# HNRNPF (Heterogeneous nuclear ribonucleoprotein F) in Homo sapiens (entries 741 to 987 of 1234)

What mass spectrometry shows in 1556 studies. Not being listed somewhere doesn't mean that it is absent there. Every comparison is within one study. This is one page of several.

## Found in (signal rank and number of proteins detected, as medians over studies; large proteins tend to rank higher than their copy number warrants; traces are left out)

3D intestinal model (Homo sapiens with Entamoeba histolytica)	no. 550 of 1200 (1 study)
granulosa cells	no. 1000 of 4000 (4 studies, 320 to 2300)
reticulocytes	no. 540 of 1200 (1 study)
valve interstitial cells	no. 1400 of 7600 (1 study)
myoblasts (Homo sapiens with Zika virus)	no. 920 of 3300 (1 study)
lung alveoli	no. 660 of 1700 (1 study)
cartilage chondrocytes	no. 900 of 3100 (1 study)
hepatic progenitor cells	no. 940 of 3400 (1 study)
bronchoalveolar lavage fluid	no. 700 of 1900 (4 studies, 490 to 1800)
menstrual blood-derived mesenchymal stem cells	no. 580 of 1300 (1 study)
synovial fibroblasts	no. 1000 of 4100 (2 studies, 770 to 1300)
HepaRG cells	no. 760 of 2200 (3 studies, 650 to 850)
NIH:OVCAR-3 cells	no. 1100 of 4900 (1 study)
pancreatic stroma	no. 730 of 2000 (1 study)
Huh7 cells (Homo sapiens with MERS coronavirus)	no. 1400 of 6900 (1 study)
OMM2.5 cells	no. 960 of 3400 (1 study)
K029A cells	no. 1400 of 6600 (1 study)
leukocytes	no. 490 of 880 (1 study)
kidney tubules	no. 1200 of 5000 (1 study)
kidney	no. 920 of 3100 (8 studies, middle half 680 to 1000)
dorsal subventricular zone	no. 460 of 770 (1 study)
MFM223 and MDA-MB-231 cells	no. 1400 of 6900 (1 study)
sputum	no. 850 of 2600 (1 study)
glomeruli	no. 670 of 1600 (3 studies, 450 to 1100)
cerebellar cortex	no. 480 of 790 (1 study)
temporal lobe	no. 1000 of 3800 (1 study)
fibroblastic foci	no. 760 of 2000 (2 studies, 620 to 900)
pelvis bone marrow	no. 1300 of 5500 (1 study)
skeletal muscle organoids	no. 520 of 920 (1 study)
placenta barrier model	no. 1400 of 7000 (1 study)
OVSAHO cells	no. 1200 of 5000 (1 study)
vertebra bone marrow	no. 1300 of 5400 (1 study)
femoral artery	no. 1000 of 3600 (1 study)
blood	no. 810 of 2200 (2 studies, 540 to 1100)
paraganglioma	no. 1000 of 3500 (1 study)
hippocampal graft (Homo sapiens with Mus musculus)	no. 1500 of 7600 (1 study)
NCI-H23 cells	no. 1300 of 5400 (2 studies, 1100 to 1500)
CHP-212 cells	no. 770 of 1900 (1 study)
iPSC-derived cortical neurons	no. 1300 of 5500 (2 studies, 420 to 2200)
cardiac microtissue	no. 1000 of 3300 (1 study)
placental villi (Homo sapiens with Zika virus)	no. 1000 of 3200 (1 study)
dermal interstitial fluid	no. 640 of 1300 (1 study)
3D intestinal model	no. 580 of 1100 (1 study)
HEK293T cells (Homo sapiens with Human immunodeficiency virus 2)	no. 510 of 820 (1 study)
3D bone model	no. 1000 of 3300 (1 study)
pancreatic stellate cells	no. 950 of 2800 (2 studies, 820 to 1100)
myospheres	no. 900 of 2500 (1 study)
pheochromocytoma cells	no. 1100 of 3600 (1 study)
sonicate fluid	no. 800 of 1900 (2 studies, 620 to 980)
WI-38 cells	no. 940 of 2500 (1 study)
synovial membrane	no. 1600 of 7000 (1 study)
liver spheroids	no. 1100 of 3700 (2 studies, 840 to 1400)
tear fluid and conjunctival cells	no. 620 of 1100 (1 study)
thoracic aorta	no. 1500 of 6800 (1 study)
bone marrow reticulocytes	no. 780 of 1700 (1 study)
heart	no. 1100 of 3500 (4 studies, 790 to 1900)
internal thoracic artery endothelial cells	no. 1000 of 3000 (1 study)
high-grade glioma	no. 1100 of 3500 (2 studies, 1100 to 1200)
gingival crevicular fluid (Homo sapiens with microbial community)	no. 940 of 2500 (1 study)
mature scar	no. 720 of 1400 (1 study)
stem cell-derived cardiomyocyte aggregates	no. 1200 of 4000 (1 study)
colon submucosa/wall	no. 1000 of 3000 (1 study)
medulla oblongata	no. 1100 of 2900 (1 study)
right atrial appendage	no. 1200 of 3900 (1 study)
CaOV3 cells	no. 1400 of 5000 (1 study)
midbrain organoids	no. 1300 of 4400 (2 studies, 1200 to 1400)
differentiated neural progenitor cells	no. 1600 of 5900 (1 study)
coronary artery smooth muscle cells	no. 1200 of 3600 (2 studies, 1200 to 1300)
lymph node perfusate	no. 790 of 1500 (1 study)
pancreatic tumor stroma	no. 900 of 1900 (1 study)
surgical drain fluid	no. 850 of 1700 (1 study)
glomerulus	no. 890 of 1800 (4 studies, 560 to 2100)
carotid atherosclerotic plaque	no. 1100 of 3000 (2 studies, 1000 to 1300)
MKN45 cells	no. 1000 of 2400 (1 study)
HFE145 cells	no. 1100 of 2400 (1 study)
bile	no. 990 of 2000 (2 studies, 930 to 1100)
nasal mucosa	no. 1400 of 4000 (1 study)
parietal cortex	no. 1400 of 3700 (1 study)
MRC-5 cells (Homo sapiens with Simian adenovirus Y25 with Severe acute respiratory syndrome coronavirus 2)	no. 1800 of 5900 (1 study)
LGG275 astrocytoma cells	no. 1700 of 5300 (1 study)
temporal cortex	no. 1700 of 5300 (1 study)
dermis	no. 1200 of 2500 (2 studies)
adipocytes	no. 1300 of 3000 (1 study)
macrophages	no. 1400 of 3600 (2 studies, 680 to 2200)
glioblastoma tumor	no. 1400 of 3100 (1 study)
CA1 region of hippocampus	no. 1800 of 5300 (1 study)
outer annulus fibrosus	no. 980 of 1500 (1 study)
aortic valve	no. 1600 of 3800 (1 study)
white matter	no. 1800 of 4700 (2 studies, 1700 to 1800)
craniopharyngioma	no. 1600 of 3600 (1 study)
gastric tumor stroma	no. 1000 of 1500 (1 study)
cerebellum	no. 1600 of 3700 (4 studies, 640 to 2500)
visceral adipose tissue	no. 1300 of 2300 (3 studies, 710 to 1400)
NUGC-4 cells	no. 1300 of 2300 (1 study)
germinal vesicle oocytes	no. 2200 of 6000 (1 study)
hippocampus	no. 1900 of 4700 (2 studies, 1800 to 2000)
heart left ventricle	no. 2100 of 5500 (3 studies, 1700 to 2300)
cerebral cortex	no. 2100 of 5600 (3 studies, 520 to 3600)
carotid artery	no. 1300 of 2200 (1 study)
skeletal muscle	no. 1500 of 2900 (6 studies, 880 to 2700)
right atrium	no. 2100 of 5200 (2 studies, 1800 to 2300)
meningioma	no. 1300 of 2100 (1 study)
urine	no. 1400 of 2300 (1 study)
olfactory bulb	no. 1600 of 2700 (1 study)
stem cell-derived cerebral organoids	no. 2200 of 5600 (1 study)
tear fluid	no. 1700 of 3100 (3 studies, 1300 to 1800)
THP-1 macrophages (Homo sapiens with Vaccinia virus)	no. 2600 of 7200 (1 study)
thrombus	no. 1500 of 2300 (1 study)
mitral valve	no. 1700 of 3000 (1 study)
iris	no. 1600 of 2800 (1 study)
KURAMOCHI cells	no. 2200 of 5100 (1 study)
HFF cells infected with parasites (Toxoplasma gondii with Homo sapiens)	no. 2000 of 4000 (1 study)
dentate gyrus	no. 2200 of 4900 (1 study)
platelets	no. 1900 of 3500 (5 studies, 880 to 2500)
pleura	no. 2300 of 5500 (1 study)
interventricular septum	no. 2300 of 5400 (1 study)
skull bone marrow	no. 2100 of 4300 (1 study)
right ventricle myocardium	no. 1600 of 2600 (1 study)
left atrium	no. 2400 of 5300 (1 study)
uterine fluid	no. 1700 of 2400 (1 study)
frontal cortex	no. 2500 of 5300 (2 studies, 1100 to 3900)
substantia nigra	no. 2500 of 5200 (1 study)
Purkinje cells	no. 2000 of 3400 (1 study)
motor cortex	no. 1900 of 3000 (1 study)
muscle-tendon tissue	no. 1900 of 3000 (1 study)
myocardium	no. 1900 of 2800 (1 study)
prefrontal cortex	no. 3300 of 8500 (1 study)
middle temporal gyrus	no. 2100 of 3200 (1 study)
sensorimotor cortex	no. 2100 of 3200 (1 study)
left ventricle	no. 2600 of 5000 (5 studies, 1900 to 3100)
entorhinal cortex	no. 2600 of 4800 (1 study)
premotor cortex	no. 2300 of 3700 (1 study)
sperm	no. 3100 of 5000 (5 studies, 1200 to 3700)
perirhinal cortex	no. 3300 of 4900 (1 study)

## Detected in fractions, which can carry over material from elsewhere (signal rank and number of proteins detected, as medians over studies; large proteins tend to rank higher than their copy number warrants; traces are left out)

HEK293F cells, nucleus	no. 26 of 5100 (1 study)
U2OS cells, chromatin	no. 71 of 3600 (2 studies, 41 to 100)
pancreatic cancer cell lines, nucleus	no. 65 of 2800 (1 study)
THP-1 macrophages, culture medium	no. 26 of 430 (1 study)
foreskin fibroblasts, nucleus	no. 87 of 4500 (1 study)
naive pluripotent stem cells, chromatin	no. 100 of 5600 (1 study)
SU-DHL-5 cells, chromatin	no. 91 of 3400 (1 study)
K562 cells, NP-40-soluble fraction	no. 150 of 5400 (1 study)
U2OS cells, nucleus	no. 100 of 2300 (2 studies, 55 to 150)
BEAS-2B cells, nucleus	no. 130 of 3600 (1 study)
kidney organoids, extracellular matrix	no. 140 of 3500 (1 study)
KBM-7 cells, chromatin	no. 140 of 3200 (1 study)
MOLM-13 cells, mitochondria	no. 110 of 2100 (1 study)
MDA-MB-231 cells, cell surface	no. 52 of 450 (1 study)
U2OS cells, microtubule-enriched residue	no. 140 of 2800 (1 study)
Jurkat cells, nucleus	no. 110 of 1900 (1 study)
KU812 cells, RNA-binding proteome	no. 97 of 1400 (1 study)
HCT116 cells, nucleus	no. 150 of 3100 (4 studies, 130 to 300)
IMR-90 cells, insoluble fraction	no. 240 of 7300 (1 study)
RPE1 cells, chromatin	no. 190 of 4600 (1 study)
REH cells, nucleus	no. 100 of 1400 (1 study)
RS4;11 cells, cell surface	no. 150 of 2600 (1 study)
HEK293T cells, FUS droplets	no. 150 of 2400 (1 study)
MDA-MB-231 cells, nucleus	no. 210 of 4600 (1 study)
MM.1S cells, cell surface	no. 180 of 2900 (1 study)
OVCAR-8 cells, cell surface	no. 120 of 1300 (1 study)
U2OS cells, SDS-insoluble fraction	no. 110 of 1000 (1 study)
H1299 cells, nuclear inclusions	no. 200 of 3300 (1 study)
KG-1a cells, SMA-resistant membranes	no. 180 of 2700 (1 study)
kidney organoids, cellular fraction	no. 220 of 4100 (1 study)
HCT116 cells, cytoplasm	no. 190 of 3000 (2 studies, 110 to 280)
pancreatic cancer cell lines, cell surface	no. 220 of 3600 (1 study)
HEK293 cells, Sarkosyl-soluble fraction	no. 220 of 3300 (1 study)
HD-MB03 cells, nucleus	no. 180 of 2200 (1 study)
LS1034 cells, culture medium	no. 300 of 5700 (1 study)
liver, RIPA-insoluble fraction	no. 160 of 1600 (1 study)
HL-60 cells, nucleus	no. 150 of 1300 (1 study)
BxPC-3 cells, culture medium	no. 210 of 2600 (1 study)
HT-29 cells, culture medium	no. 210 of 2200 (1 study)
A549 cells, nucleus	no. 180 of 1500 (1 study)
MIA PaCa-2 cells, membranes	no. 220 of 2300 (1 study)
fibroblasts, nucleus	no. 380 of 6600 (1 study)
HEK293 cells, nucleoplasm	no. 290 of 3700 (2 studies, 170 to 400)
cerebral cortex, sarkosyl-insoluble fraction	no. 200 of 1800 (1 study)
NCI-H358 tumoroids, extracellular matrix extract	no. 240 of 2500 (1 study)
HEK293 cells, chromatin	no. 320 of 4500 (1 study)
THP-1 cells, culture medium	no. 220 of 2000 (1 study)
EBV B lymphoblastoid cells, cell surface	no. 250 of 2700 (1 study)
LoVo cells, culture medium	no. 230 of 2100 (1 study)
16HBE14o- cells, microvesicles	no. 310 of 3800 (1 study)
HEK293 cells, cytosol	no. 230 of 2200 (2 studies, 220 to 250)
AMO-1 cells, cell surface	no. 280 of 3000 (2 studies, 160 to 390)
COLO 205 cells, culture medium	no. 240 of 2200 (1 study)
engineered vascular tissue, ECM-enriched extract (guanidine)	no. 460 of 7800 (1 study)
MDA-MB-231 cells, membranes	no. 340 of 4300 (1 study)
breast cancer cell lines, culture medium	no. 200 of 1500 (1 study)
OMM2.5 cells, extracellular vesicles	no. 210 of 1600 (1 study)
fibroblasts, nucleus (Homo sapiens with Murine respirovirus)	no. 440 of 6600 (1 study)
frontal cortex, sarkosyl-insoluble fraction	no. 250 of 2100 (1 study)
PC-3 cells, membranes	no. 370 of 4600 (1 study)
H69AR cells, membranes	no. 160 of 830 (1 study)
Caco-2 cells, culture medium	no. 250 of 2100 (2 studies, 180 to 320)
mammary epithelial cells, ribosomes	no. 160 of 880 (1 study)
HEK293F cells, cytoplasm	no. 430 of 5700 (1 study)
C-33 A cells, cytoplasm	no. 280 of 2300 (1 study)
pancreatic ductal adenocarcinoma cells, secretome	no. 330 of 3100 (1 study)
NCCIT cells, membranes	no. 350 of 3400 (1 study)
LoVo cells, extracellular vesicles	no. 270 of 2000 (1 study)
IMR-90 cells, soluble fraction	no. 510 of 7100 (1 study)
BLaER1 cells, chromatin	no. 430 of 4800 (1 study)
foreskin fibroblasts, cytoplasm	no. 470 of 5900 (1 study)
keratinocytes, integrin adhesion complexes	no. 240 of 1500 (1 study)
MIHA cells, extracellular vesicles	no. 270 of 1800 (1 study)
HCT116 cells, culture medium	no. 320 of 2400 (2 studies, 270 to 360)
HNSCC cell lines, culture medium	no. 350 of 3000 (1 study)
MDA-MB-231 cells, sheddome supernatant	no. 290 of 2100 (1 study)
HEK293 cells, exported nanoparticle-condensate complexes	no. 330 of 2500 (1 study)
NCI-H358 cells in decellularized lung scaffold, extracellular matrix extract (Homo sapiens with Rattus norvegicus)	no. 360 of 3000 (1 study)
HAP1 cells, nucleus	no. 320 of 2400 (1 study)
U2OS cells, mitochondria-enriched membranes	no. 410 of 3900 (1 study)
SEM cells, cell surface	no. 340 of 2400 (1 study)
REH cells, cell surface	no. 330 of 2300 (1 study)
KE-37 cells, centrosomes	no. 390 of 3000 (1 study)
retina, extracellular vesicles	no. 250 of 1300 (1 study)
MCF-7 cells, extracellular vesicles	no. 340 of 2300 (2 studies, 200 to 480)
OE21 cells, culture medium	no. 250 of 1200 (1 study)
rhabdomyosarcoma cells, membranes	no. 480 of 4500 (1 study)
BEL-1 cells, cell surface	no. 350 of 2300 (1 study)
MHCC97L cells, culture medium	no. 240 of 1100 (1 study)
SW480 cells, extracellular vesicles	no. 330 of 2000 (1 study)
cerebral cortex, microvessels	no. 580 of 6100 (1 study)
L363 cells, cell surface	no. 400 of 3000 (1 study)
BV-173 cells, cell surface	no. 370 of 2500 (1 study)
AC16 cells, extracellular vesicles	no. 340 of 2000 (1 study)
COLO 205 cells, extracellular vesicles	no. 350 of 2100 (1 study)
Jurkat cells, SMA-resistant membranes	no. 300 of 1500 (1 study)
KOPN-8 cells, cell surface	no. 360 of 2100 (1 study)
RPE1 cells, DNA-protein cross-links	no. 370 of 2200 (1 study)
MDS-L cells, nucleus	no. 390 of 2400 (1 study)
ARH-77 cells, cell surface	no. 400 of 2500 (1 study)
Jurkat cells, extracellular vesicles	no. 540 of 4600 (1 study)
SiHa cells, cytoplasm	no. 370 of 2200 (1 study)
fibroblasts, cytosol (Homo sapiens with Murine respirovirus)	no. 620 of 5900 (1 study)
kidney tubulointerstitium, extracellular matrix-enriched fraction	no. 320 of 1500 (1 study)
H1975 cells, culture medium	no. 280 of 1200 (1 study)
HCT116 cells, extracellular vesicles	no. 350 of 1800 (1 study)
SH-SY5Y cells, extracellular neuromelanin-like granules	no. 360 of 1900 (1 study)
fibroblasts, cytosol	no. 650 of 6100 (1 study)
HEK293 cells, polysome fractions 9-10	no. 460 of 2900 (1 study)
1411H cells, culture medium	no. 270 of 990 (1 study)
pancreatic cancer cell lines, culture medium	no. 470 of 2900 (2 studies, 270 to 670)
HCT116 cells, membranes	no. 480 of 3100 (2 studies, 450 to 510)
MIA PaCa-2 cells, culture medium	no. 440 of 2600 (2 studies, 290 to 600)